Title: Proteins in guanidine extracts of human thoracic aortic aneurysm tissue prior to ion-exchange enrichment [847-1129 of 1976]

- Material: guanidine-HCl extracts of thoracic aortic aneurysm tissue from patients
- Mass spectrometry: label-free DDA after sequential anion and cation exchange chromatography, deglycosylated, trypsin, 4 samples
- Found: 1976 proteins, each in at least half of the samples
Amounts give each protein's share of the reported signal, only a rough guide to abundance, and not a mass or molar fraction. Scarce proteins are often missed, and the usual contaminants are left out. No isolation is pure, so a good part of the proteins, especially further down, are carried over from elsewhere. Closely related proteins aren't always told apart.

- RPS18 Small ribosomal subunit protein uS13 | 25 ppm, usual location: cytoplasm
- NUDC Nuclear migration protein nudC | 25 ppm, usual location: cytoplasm and cytoskeleton
- NIPBL Nipped-B-like protein | 25 ppm, usual location: nucleus and chromosome
- USO1 General vesicular transport factor p115 | 25 ppm, usual location: cytoplasm and cytosol
- NAGK N-acetyl-D-glucosamine kinase | 25 ppm
- HPRT1 Hypoxanthine-guanine phosphoribosyltransferase | 25 ppm, usual location: cytoplasm
- PGM2 Phosphopentomutase | 25 ppm, usual location: cytoplasm and cytosol
- GNPDA1 Glucosamine-6-phosphate deaminase 1 | 25 ppm, usual location: cytoplasm
- NACA Nascent polypeptide-associated complex subunit alpha, muscle-specific form | 25 ppm, usual location: cytoplasm and nucleus
- APOC1 Apolipoprotein C-I | 25 ppm, usual location: secreted
- RAB14 Ras-related protein Rab-14 | 25 ppm, usual location: recycling endosome and early endosome membrane
- LIMCH1 LIM and calponin homology domains-containing protein 1 | 25 ppm, usual location: cytoplasm and cytoskeleton
- UQCRC1 Cytochrome b-c1 complex subunit 1, mitochondrial | 25 ppm, usual location: mitochondrion
- COL16A1 Collagen alpha-1(XVI) chain | 25 ppm, usual location: secreted and extracellular space
- SCRN1 Secernin-1 | 25 ppm, usual location: cytoplasm
- ARL6IP5 PRA1 family protein 3 | 25 ppm, usual location: endoplasmic reticulum and cell membrane
- SERPINE2 Glia-derived nexin | 25 ppm, usual location: secreted and extracellular space
- LAMB1 Laminin subunit beta-1 | 24 ppm, usual location: secreted and extracellular space
- GBE1 1,4-alpha-glucan-branching enzyme | 24 ppm
- PPID Peptidyl-prolyl cis-trans isomerase D | 24 ppm, detected in 3 of 4, usual location: cytoplasm and nucleus
- RBP1 Retinol-binding protein 1 | 24 ppm, usual location: cytoplasm and lipid droplet
- TJP2 Tight junction protein 2 | 24 ppm, usual location: cell junction and adherens junction
- MANF Mesencephalic astrocyte-derived neurotrophic factor | 24 ppm, usual location: secreted and endoplasmic reticulum
- PPP2CB/PPP2CA Serine/threonine-protein phosphatase 2A catalytic subunit beta isoform | 24 ppm, usual location: cytoplasm and nucleus
- RCN1 Reticulocalbin-1 | 24 ppm, usual location: endoplasmic reticulum
- CD55 Complement decay-accelerating factor | 24 ppm, usual location: cell membrane and secreted
- SFRP4 Secreted frizzled-related protein 4 | 24 ppm, usual location: secreted
- HDGFL3 Hepatoma-derived growth factor-related protein 3 | 24 ppm, usual location: nucleus
- RPS7 Small ribosomal subunit protein eS7 | 24 ppm, usual location: cytoplasm and cytoskeleton
- ALDH9A1 4-trimethylaminobutyraldehyde dehydrogenase | 24 ppm, usual location: cytoplasm and cytosol
- GPX4 Phospholipid hydroperoxide glutathione peroxidase GPX4 | 24 ppm, usual location: mitochondrion and cytoplasm
- ASPH Aspartyl/asparaginyl beta-hydroxylase | 24 ppm, usual location: endoplasmic reticulum and sarcoplasmic reticulum membrane
- PPT1 Palmitoyl-protein thioesterase 1 | 24 ppm, usual location: lysosome and secreted
- NAP1L4 Nucleosome assembly protein 1-like 4 | 24 ppm, usual location: nucleus and cytoplasm
- APOD Apolipoprotein D | 24 ppm, usual location: secreted
- IGHA2 Immunoglobulin heavy constant alpha 2 | 24 ppm, usual location: secreted and cell membrane
- PNP Purine nucleoside phosphorylase | 23 ppm, usual location: cytoplasm
- EIF5 Eukaryotic translation initiation factor 5 | 23 ppm, usual location: cytoplasm
- TOR1AIP1 Torsin-1A-interacting protein 1 | 23 ppm, usual location: nucleus
- RPN2 Dolichyl-diphosphooligosaccharide--protein glycosyltransferase subunit 2 | 23 ppm, usual location: endoplasmic reticulum
- APPL1 DCC-interacting protein 13-alpha | 23 ppm, usual location: early endosome membrane and nucleus
- GPR4 G-prodeshotein coupled receptor 4 | 23 ppm, usual location: cell membrane
- TKFC Triokinase/FMN cyclase | 23 ppm
- LEFTY2/LEFTY1 Left-right determination factor 2 | 23 ppm, usual location: secreted
- ILF2 Interleukin enhancer-binding factor 2 | 23 ppm, usual location: nucleus and nucleolus
- PAFAH1B2 Platelet-activating factor acetylhydrolase IB subunit alpha2 | 23 ppm, usual location: cytoplasm
- SUN2 SUN domain-containing protein 2 | 23 ppm, usual location: nucleus and endosome membrane
- RPL9 Large ribosomal subunit protein uL6 | 23 ppm, usual location: cytoplasm
- SNRPB/SNRPN Small nuclear ribonucleoprotein-associated proteins B and B' | 23 ppm, usual location: cytoplasm and cytosol
- ATP5F1C ATP synthase F(1) complex subunit gamma, mitochondrial | 23 ppm, usual location: mitochondrion
- RPS19 Small ribosomal subunit protein eS19 | 23 ppm, usual location: cytoplasm and nucleus
- PSMC1 26S proteasome regulatory subunit 4 | 23 ppm, usual location: cytoplasm and nucleus
- PRKACA cAMP-dependent protein kinase catalytic subunit alpha | 22 ppm, usual location: cytoplasm and cell membrane
- CNTN1 Contactin-1 | 22 ppm, usual location: cell membrane
- RPS10/RPS10P5 Small ribosomal subunit protein eS10 | 22 ppm, usual location: cytoplasm and nucleus
- UBE2D3/UBE2D2 Ubiquitin-conjugating enzyme E2 D3 | 22 ppm, usual location: cell membrane and endosome membrane
- SNCA Alpha-synuclein | 22 ppm, usual location: cytoplasm and membrane
- PLPBP Pyridoxal phosphate homeostasis protein | 22 ppm
- RANBP1 Ran-specific GTPase-activating protein | 22 ppm
- SPR Sepiapterin reductase | 22 ppm, usual location: cytoplasm
- ACTR1B Beta-centractin | 22 ppm, usual location: cytoplasm and cytoskeleton
- TUFM Elongation factor Tu, mitochondrial | 22 ppm, usual location: mitochondrion
- DDB1 DNA damage-binding protein 1 | 22 ppm, usual location: cytoplasm and nucleus
- MTAP S-methyl-5'-thioadenosine phosphorylase | 22 ppm, usual location: cytoplasm and nucleus
- PHB1 Prohibitin 1 | 22 ppm, usual location: mitochondrion and nucleus
- CIRBP Cold-inducible RNA-binding protein | 22 ppm, usual location: nucleus and nucleoplasm
- ABCA13 ATP-binding cassette sub-family A member 13 | 22 ppm, detected in 3 of 4, usual location: cytoplasmic vesicle membrane
- MATR3 Matrin-3 | 22 ppm, usual location: nucleus
- DYNC1I2 Cytoplasmic dynein 1 intermediate chain 2 | 22 ppm, usual location: cytoplasm and cytoskeleton
- RPS5 Small ribosomal subunit protein uS7 | 22 ppm, usual location: cytoplasm and nucleus
- GATD3 Glutamine amidotransferase-like class 1 domain-containing protein 3, mitochondrial | 22 ppm, usual location: mitochondrion
- SEPTIN10 Septin-10 | 22 ppm, usual location: cytoplasm and cytoskeleton
- GPD1L Glycerol-3-phosphate dehydrogenase 1-like protein | 22 ppm, usual location: cytoplasm
- PTPA Serine/threonine-protein phosphatase 2A activator | 22 ppm, usual location: cytoplasm and nucleus
- RAB21 Ras-related protein Rab-21 | 22 ppm, usual location: endoplasmic reticulum and Golgi
- TJP1 Tight junction protein 1 | 22 ppm, usual location: cell membrane and cell junction
- PA2G4 Proliferation-associated protein 2G4 | 22 ppm, usual location: cytoplasm and nucleus
- RRBP1 Ribosome-binding protein 1 | 22 ppm, usual location: endoplasmic reticulum
- PITPNB Phosphatidylinositol transfer protein beta isoform | 21 ppm, usual location: Golgi and endoplasmic reticulum
- LTF Lactotransferrin | 21 ppm, usual location: secreted and cytoplasmic granule
- AP2M1 AP-2 complex subunit mu | 21 ppm, usual location: cell membrane and membrane
- RPS14 Small ribosomal subunit protein uS11 | 21 ppm, usual location: cytoplasm and nucleus
- C11orf54 Ester hydrolase C11orf54 | 21 ppm, usual location: nucleus and cytoplasm
- NSFL1C NSFL1 cofactor p47 | 21 ppm, usual location: nucleus and Golgi
- CAB39 Calcium-binding protein 39 | 21 ppm, usual location: cytoplasm
- EPDR1 Mammalian ependymin-related protein 1 | 21 ppm, usual location: lysosome and secreted
- SDHA Succinate dehydrogenase [ubiquinone] flavoprotein subunit, mitochondrial | 21 ppm, usual location: mitochondrion
- OXSR1 Serine/threonine-protein kinase OSR1 | 21 ppm, usual location: cytoplasm
- SUB1 Activated RNA polymerase II transcriptional coactivator p15 | 21 ppm, usual location: nucleus
- RPS9 Small ribosomal subunit protein uS4 | 21 ppm, usual location: cytoplasm and nucleus
- HLA-DRA HLA class II histocompatibility antigen, DR alpha chain | 21 ppm, usual location: cell membrane and endoplasmic reticulum
- PTGES3 Prostaglandin E synthase 3 | 21 ppm, usual location: cytoplasm
- PTPN11 Tyrosine-protein phosphatase non-receptor type 11 | 21 ppm, usual location: cytoplasm and nucleus
- CTSF Cathepsin F | 21 ppm, usual location: lysosome
- NIT2 Omega-amidase NIT2 | 21 ppm, usual location: cytoplasm
- HNMT Histamine N-methyltransferase | 21 ppm, usual location: cytoplasm
- NUTF2 Nuclear transport factor 2 | 21 ppm, usual location: cytoplasm and cytosol
- PIP4K2A Phosphatidylinositol 5-phosphate 4-kinase type-2 alpha | 21 ppm, usual location: cell membrane and nucleus
- FCGBP IgGFc-binding protein | 20 ppm, usual location: secreted
- IGHV3-30-5/IGHV3-30/IGHV3-23 Immunoglobulin heavy variable 3-30-5 | 20 ppm, usual location: secreted and cell membrane
- BAG2 BAG family molecular chaperone regulator 2 | 20 ppm
- MAP1LC3B/MAP1LC3B2 Microtubule-associated protein 1 light chain 3 beta | 20 ppm, usual location: cytoplasmic vesicle and autophagosome membrane
- TUBA4A Tubulin alpha-4A chain | 20 ppm, usual location: cytoplasm and cytoskeleton
- ETF1 Eukaryotic peptide chain release factor subunit 1 | 20 ppm, usual location: cytoplasm
- GNAS Guanine nucleotide-binding protein G(s) subunit alpha isoforms XLas | 20 ppm, usual location: cell membrane and apical cell membrane
- PSMC6 26S proteasome regulatory subunit 10B | 20 ppm, usual location: cytoplasm and nucleus
- PAFAH1B1 Platelet-activating factor acetylhydrolase IB subunit beta | 20 ppm, usual location: cytoplasm and cytoskeleton
- HEXB Beta-hexosaminidase subunit beta | 20 ppm, usual location: lysosome and cytoplasmic vesicle
- PDE5A cGMP-specific 3',5'-cyclic phosphodiesterase | 20 ppm
- PON1 Serum paraoxonase/arylesterase 1 | 20 ppm, usual location: secreted and extracellular space
- PDAP1 28 kDa heat- and acid-stable phosphoprotein | 20 ppm
- RPN1 Dolichyl-diphosphooligosaccharide--protein glycosyltransferase subunit 1 | 20 ppm, usual location: endoplasmic reticulum and melanosome
- STRAP Serine-threonine kinase receptor-associated protein | 20 ppm, usual location: cytoplasm and nucleus
- ACP1 Low molecular weight phosphotyrosine protein phosphatase | 20 ppm, usual location: cytoplasm
- FUBP1 Far upstream element-binding protein 1 | 20 ppm, usual location: nucleus
- VDAC3 Non-selective voltage-gated ion channel VDAC3 | 20 ppm, usual location: mitochondrion and membrane
- EIF2S3/EIF2S3B Eukaryotic translation initiation factor 2 subunit 3 | 20 ppm, usual location: cytoplasm and cytosol
- RDX Radixin | 20 ppm, usual location: cell membrane and cytoplasm
- DDX1 ATP-dependent RNA helicase DDX1 | 19 ppm, usual location: nucleus and cytoplasm
- LMNB1 Lamin-B1 | 19 ppm, usual location: nucleus
- HLA-C HLA class I histocompatibility antigen, C alpha chain | 19 ppm, usual location: cell membrane and endoplasmic reticulum
- PSMD9 26S proteasome non-ATPase regulatory subunit 9 | 19 ppm
- RTCB RNA-splicing ligase RtcB homolog | 19 ppm, usual location: nucleus and cytoplasm
- HDAC1 Histone deacetylase 1 | 19 ppm, detected in 3 of 4, usual location: nucleus
- GSTT1 Glutathione S-transferase theta-1 | 19 ppm, detected in 3 of 4, usual location: cytoplasm
- KLKB1 Plasma kallikrein | 19 ppm, usual location: secreted
- NARS1 Asparagine--tRNA ligase, cytoplasmic | 19 ppm, usual location: cytoplasm
- SNX18 Sorting nexin-18 | 19 ppm, usual location: endomembrane system and endosome membrane
- PSMB3 Proteasome subunit beta type-3 | 19 ppm, usual location: cytoplasm and nucleus
- GAS6 Growth arrest-specific protein 6 | 19 ppm, usual location: secreted
- CPA3 Mast cell carboxypeptidase A | 19 ppm, usual location: cytoplasmic vesicle and secretory vesicle
- PSMC3 26S proteasome regulatory subunit 6A | 19 ppm, usual location: cytoplasm and nucleus
- SFN 14-3-3 protein sigma | 19 ppm, usual location: cytoplasm and nucleus
- CD34 Hematopoietic progenitor cell antigen CD34 | 19 ppm, usual location: membrane
- AP2A2 AP-2 complex subunit alpha-2 | 18 ppm, usual location: cell membrane and membrane
- EZR Ezrin | 18 ppm, usual location: apical cell membrane and cell projection
- PTGR1 Prostaglandin reductase 1 | 18 ppm, usual location: cytoplasm
- GOT2 Aspartate aminotransferase, mitochondrial | 18 ppm, usual location: mitochondrion and cell membrane
- TOLLIP Toll-interacting protein | 18 ppm, usual location: cytoplasm and endosome
- SNRPD3 Small nuclear ribonucleoprotein Sm D3 | 18 ppm, usual location: cytoplasm and cytosol
- ASS1 Argininosuccinate synthase | 18 ppm, usual location: cytoplasm and cytosol
- RPS17 Small ribosomal subunit protein eS17 | 18 ppm, usual location: cytoplasm and nucleus
- OTUB1 Ubiquitin thioesterase OTUB1 | 18 ppm, usual location: cytoplasm
- ERO1A ERO1-like protein alpha | 18 ppm, usual location: endoplasmic reticulum and Golgi
- SYCP1 Synaptonemal complex protein 1 | 18 ppm, usual location: nucleus and chromosome
- EWSR1 RNA-binding protein EWS | 18 ppm, usual location: nucleus and cytoplasm
- WARS1 Tryptophan--tRNA ligase, cytoplasmic | 18 ppm, usual location: cytoplasm
- RPS13 Small ribosomal subunit protein uS15 | 18 ppm, usual location: cytoplasm and nucleus
- EPS8 Epidermal growth factor receptor kinase substrate 8 | 18 ppm, usual location: cytoplasm and cell cortex
- CHST14 Carbohydrate sulfotransferase 14 | 18 ppm, usual location: Golgi
- NOTCH3 Neurogenic locus notch homolog protein 3 | 18 ppm, usual location: cell membrane and nucleus
- ROCK2 Rho-associated protein kinase 2 | 18 ppm, usual location: cytoplasm and cell membrane
- SRSF2 Serine/arginine-rich splicing factor 2 | 18 ppm, usual location: nucleus and nucleoplasm
- ISLR Immunoglobulin superfamily containing leucine-rich repeat protein | 18 ppm, usual location: secreted
- DNM2 Dynamin-2 | 18 ppm, usual location: cytoplasm and cytoskeleton
- VAPA Vesicle-associated membrane protein-associated protein A | 18 ppm, usual location: endoplasmic reticulum and cell membrane
- MCTS1/MCTS2 Malignant T-cell-amplified sequence 1 | 18 ppm, usual location: cytoplasm
- AMOTL1 Angiomotin-like protein 1 | 17 ppm, usual location: cell junction and tight junction
- PICALM Phosphatidylinositol-binding clathrin assembly protein | 17 ppm, usual location: cell membrane and membrane
- SCARB2 Lysosome membrane protein 2 | 17 ppm, usual location: lysosome
- GPC1 Glypican-1 | 17 ppm, usual location: cell membrane and endosome
- STAT1 Signal transducer and activator of transcription 1-alpha/beta | 17 ppm, usual location: cytoplasm and nucleus
- APLP2 Amyloid beta precursor like protein 2 | 17 ppm, usual location: cell membrane and nucleus
- RPS11 Small ribosomal subunit protein uS17 | 17 ppm, usual location: cytoplasm and nucleus
- ENOPH1 Enolase-phosphatase E1 | 17 ppm, usual location: cytoplasm and nucleus
- TPM2 Tropomyosin beta chain | 17 ppm, usual location: cytoplasm and cytoskeleton
- SPATA7 Spermatogenesis-associated protein 7 | 17 ppm, usual location: cytoplasm and cytoskeleton
- G3BP1 Ras GTPase-activating protein-binding protein 1 | 17 ppm, usual location: cytoplasm and cytosol
- F11 Coagulation factor XI | 17 ppm, usual location: secreted
- IGFBP3 Insulin-like growth factor-binding protein 3 | 17 ppm, usual location: secreted and nucleus
- XPO1 Exportin-1 | 17 ppm, usual location: cytoplasm and nucleus
- PSMA3 Proteasome subunit alpha type-3 | 17 ppm, usual location: cytoplasm and nucleus
- SUGT1 Protein SGT1 homolog | 17 ppm, detected in 3 of 4, usual location: cytoplasm and nucleus
- CPNE1 Copine-1 | 17 ppm, usual location: nucleus and cytoplasm
- CFHR5 Complement factor H-related protein 5 | 17 ppm, usual location: secreted
- TMED7 Transmembrane emp24 domain-containing protein 7 | 17 ppm, usual location: endoplasmic reticulum and Golgi
- NNMT Nicotinamide N-methyltransferase | 17 ppm, usual location: cytoplasm
- SUSD2 Sushi domain-containing protein 2 | 17 ppm, usual location: cell membrane
- IST1 IST1 homolog | 17 ppm, usual location: cytoplasmic vesicle and cytoplasm
- MYADM Myeloid-associated differentiation marker | 17 ppm, usual location: membrane
- NGRN Neugrin | 17 ppm, detected in 3 of 4, usual location: nucleus and secreted
- GSPT1 Eukaryotic peptide chain release factor GTP-binding subunit ERF3A | 17 ppm
- TPP1 Tripeptidyl-peptidase 1 | 17 ppm, usual location: lysosome and melanosome
- RPL14 Large ribosomal subunit protein eL14 | 17 ppm, usual location: cytoplasm
- COPA Coatomer subunit alpha | 17 ppm, usual location: cytoplasm and Golgi
- CA3 Carbonic anhydrase 3 | 17 ppm, usual location: cytoplasm
- ADIPOQ Adiponectin | 17 ppm, usual location: secreted
- SOST Sclerostin | 17 ppm, usual location: secreted and extracellular space
- GLS Glutaminase kidney isoform, mitochondrial | 17 ppm, usual location: mitochondrion and cytoplasm
- H1-0 Histone H1.0 | 17 ppm, usual location: nucleus and chromosome
- MT1X/MT2A/MT1G/… Metallothionein-1X | 17 ppm
- UBE2I SUMO-conjugating enzyme UBC9 | 16 ppm, usual location: nucleus and cytoplasm
- CHMP3 Charged multivesicular body protein 3 | 16 ppm, usual location: cytoplasm and cytosol
- ACADVL Very long-chain specific acyl-CoA dehydrogenase, mitochondrial | 16 ppm, usual location: mitochondrion
- SLMAP Sarcolemmal membrane-associated protein | 16 ppm, usual location: cell membrane and sarcolemma
- LAMP2 Lysosome-associated membrane glycoprotein 2 | 16 ppm, usual location: lysosome and endosome membrane
- TRIOBP TRIO and F-actin-binding protein | 16 ppm, usual location: nucleus and cytoplasm
- SEC23A Protein transport protein Sec23A | 16 ppm, usual location: cytoplasmic vesicle and copii-coated vesicle membrane
- TMPO Lamina-associated polypeptide 2, isoform alpha | 16 ppm, usual location: nucleus and chromosome
- EIF6 Eukaryotic translation initiation factor 6 | 16 ppm, usual location: cytoplasm and nucleus
- SNX5 Sorting nexin-5 | 16 ppm, usual location: endosome and early endosome
- ADD3 Gamma-adducin | 16 ppm, usual location: cytoplasm and cytoskeleton
- STAM Signal transducing adapter molecule 1 | 16 ppm, usual location: cytoplasm and early endosome membrane
- CHMP2A Charged multivesicular body protein 2a | 16 ppm, usual location: late endosome membrane and nucleus
- KATNAL2 Katanin p60 ATPase-containing subunit A-like 2 | 16 ppm, usual location: cytoplasm and cytoskeleton
- ITGBL1 Integrin beta-like protein 1 | 16 ppm, usual location: secreted
- GGH Gamma-glutamyl hydrolase | 16 ppm, usual location: secreted and extracellular space
- AKR1C2 Aldo-keto reductase family 1 member C2 | 16 ppm, usual location: cytoplasm and cytosol
- SERBP1 SERPINE1 mRNA-binding protein 1 | 16 ppm, usual location: cytoplasm and nucleus
- SF1 Splicing factor 1 | 16 ppm, usual location: nucleus
- GET3 ATPase GET3 | 16 ppm, usual location: cytoplasm and endoplasmic reticulum
- EIF1AX Eukaryotic translation initiation factor 1A, X-chromosomal | 16 ppm, usual location: cytoplasm
- RHOC Rho-related GTP-binding protein RhoC | 16 ppm, usual location: cell membrane and cleavage furrow
- RPL34 Large ribosomal subunit protein eL34 | 15 ppm, detected in 3 of 4, usual location: cytoplasm and cytosol
- CCDC6 Coiled-coil domain-containing protein 6 | 15 ppm, detected in 3 of 4, usual location: cytoplasm and cytoskeleton
- SUCLG1 Succinate--CoA ligase [ADP/GDP-forming] subunit alpha, mitochondrial | 15 ppm, usual location: mitochondrion
- NONO Non-POU domain-containing octamer-binding protein | 15 ppm, usual location: nucleus and nucleolus
- DYNC1LI2 Cytoplasmic dynein 1 light intermediate chain 2 | 15 ppm, usual location: cytoplasm and cytoskeleton
- SSC5D Soluble scavenger receptor cysteine-rich domain-containing protein SSC5D | 15 ppm, usual location: secreted and cytoplasm
- CYCS Cytochrome c | 15 ppm, usual location: mitochondrion
- PDHB Pyruvate dehydrogenase E1 component subunit beta, mitochondrial | 15 ppm, usual location: mitochondrion
- NCAM1 Neural cell adhesion molecule 1 | 15 ppm, usual location: cell membrane and secreted
- PSMB2 Proteasome subunit beta type-2 | 15 ppm, usual location: cytoplasm and nucleus
- IGHV1-3/IGHV1-46/IGHV1-8/… Immunoglobulin heavy variable 1-3 | 15 ppm, usual location: secreted and cell membrane
- TSN Translin | 15 ppm, usual location: cytoplasm and nucleus
- RPL7A Large ribosomal subunit protein eL8 | 15 ppm, usual location: cytoplasm
- CAMK2G Calcium/calmodulin-dependent protein kinase type II subunit gamma | 15 ppm, usual location: sarcoplasmic reticulum membrane
- SH3GL1 Endophilin-A2 | 15 ppm, usual location: cytoplasm and early endosome membrane
- SSBP1 Single-stranded DNA-binding protein, mitochondrial | 15 ppm, usual location: mitochondrion
- ARL3 ADP-ribosylation factor-like protein 3 | 15 ppm, usual location: Golgi and cytoplasm
- FABP5 Fatty acid-binding protein 5 | 15 ppm, usual location: cytoplasm and nucleus
- SQOR Sulfide:quinone oxidoreductase, mitochondrial | 15 ppm, usual location: mitochondrion
- ARCN1 Coatomer subunit delta | 15 ppm, usual location: cytoplasm and Golgi
- ACAT2 Acetyl-CoA acetyltransferase, cytosolic | 15 ppm, usual location: cytoplasm and cytosol
- SMS Spermine synthase | 15 ppm
- DYNC1LI1 Cytoplasmic dynein 1 light intermediate chain 1 | 15 ppm, usual location: cytoplasm and chromosome
- GUK1 Guanylate kinase | 15 ppm, usual location: photoreceptor inner segment and cytoplasm
- ITLN1/ITLN2 Intelectin-1 | 15 ppm, usual location: cell membrane and secreted
- PSMB4 Proteasome subunit beta type-4 | 15 ppm, detected in 3 of 4, usual location: cytoplasm and nucleus
- PTPRS Receptor-type tyrosine-protein phosphatase S | 15 ppm, usual location: cell membrane and cell projection
- PALM2AKAP2 PALM2-AKAP2 fusion protein | 15 ppm, usual location: apical cell membrane
- PSMC5 26S proteasome regulatory subunit 8 | 15 ppm, usual location: cytoplasm and nucleus
- SRSF7 Serine/arginine-rich splicing factor 7 | 15 ppm, usual location: nucleus and cytoplasm
- ELAVL1 ELAV-like protein 1 | 14 ppm, usual location: cytoplasm and nucleus
- HIBCH 3-hydroxyisobutyryl-CoA hydrolase, mitochondrial | 14 ppm, usual location: mitochondrion
- RAB23 Ras-related protein Rab-23 | 14 ppm, usual location: cell membrane and cytoplasm
- MST1 Hepatocyte growth factor-like protein | 14 ppm, usual location: secreted
- BPNT1 3'(2'),5'-bisphosphate nucleotidase 1 | 14 ppm
- RTN3 Reticulon-3 | 14 ppm, usual location: endoplasmic reticulum and Golgi
- FHL5 Four and a half LIM domains protein 5 | 14 ppm, usual location: nucleus
- MGST3 Glutathione S-transferase 3, mitochondrial | 14 ppm, usual location: mitochondrion
- ATP6V1A V-type proton ATPase catalytic subunit A | 14 ppm, usual location: cytoplasm and cytosol
- RPL38 Large ribosomal subunit protein eL38 | 14 ppm, usual location: cytoplasm
- EML2 Echinoderm microtubule-associated protein-like 2 | 14 ppm, usual location: cytoplasm and cytoskeleton
- RECQL ATP-dependent DNA helicase Q1 | 14 ppm, usual location: nucleus
- SLC25A1 Tricarboxylate transport protein, mitochondrial | 14 ppm, usual location: mitochondrion
- H2BC3/H2BC21/H2BC17/… Histone H2B type 1-B | 14 ppm, usual location: nucleus and chromosome
- RALY RNA-binding protein Raly | 14 ppm, usual location: nucleus
- MACROH2A1 Core histone macro-H2A.1 | 14 ppm, usual location: nucleus and chromosome
- KGD4 Alpha-ketoglutarate dehydrogenase component 4 | 14 ppm, usual location: mitochondrion
- UBE2M NEDD8-conjugating enzyme Ubc12 | 14 ppm
- RPL24 Large ribosomal subunit protein eL24 | 14 ppm, usual location: cytoplasm
- CYB5R1 NADH-cytochrome b5 reductase 1 | 14 ppm, usual location: membrane
- ATP1A1 Sodium/potassium-transporting ATPase subunit alpha-1 | 14 ppm, usual location: cell membrane and basolateral cell membrane
- HSD17B12 Very-long-chain 3-oxoacyl-CoA reductase | 14 ppm, usual location: endoplasmic reticulum
- ATP5PB ATP synthase peripheral stalk subunit b, mitochondrial | 14 ppm, usual location: mitochondrion
- EPB42 Protein 4.2 | 14 ppm, usual location: cell membrane and cytoplasm
- DDOST Dolichyl-diphosphooligosaccharide--protein glycosyltransferase 48 kDa subunit | 14 ppm, usual location: endoplasmic reticulum
- TRRAP Transformation/transcription domain-associated protein | 14 ppm, detected in 2 of 4, usual location: nucleus
- RPRD1B Regulation of nuclear pre-mRNA domain-containing protein 1B | 14 ppm, usual location: nucleus
- DIAPH2 Protein diaphanous homolog 2 | 14 ppm, usual location: cytoplasm and cytosol
- COMT Catechol O-methyltransferase | 14 ppm, usual location: cytoplasm and cell membrane
- AP3B1 AP-3 complex subunit beta-1 | 14 ppm, usual location: cytoplasmic vesicle and clathrin-coated vesicle membrane
- CS Citrate synthase, mitochondrial | 14 ppm, usual location: mitochondrion
- DDX17 Probable ATP-dependent RNA helicase DDX17 | 14 ppm, usual location: nucleus and nucleolus
- DLD Dihydrolipoyl dehydrogenase, mitochondrial | 14 ppm, usual location: mitochondrion and nucleus
- SSR4 Translocon-associated protein subunit delta | 14 ppm, usual location: endoplasmic reticulum
- TCEAL6/TCEAL3/TCEAL5 Transcription elongation factor A protein-like 6 | 13 ppm, usual location: nucleus
- IGHV1-18 Immunoglobulin heavy variable 1-18 | 13 ppm, usual location: secreted and cell membrane
- IGFALS Insulin-like growth factor-binding protein complex acid labile subunit | 13 ppm, usual location: secreted and extracellular space
- SH3GLB1 Endophilin-B1 | 13 ppm, usual location: cytoplasm and Golgi
- TAX1BP3 Tax1-binding protein 3 | 13 ppm, usual location: cytoplasm and nucleus
- API5 Apoptosis inhibitor 5 | 13 ppm, usual location: nucleus and cytoplasm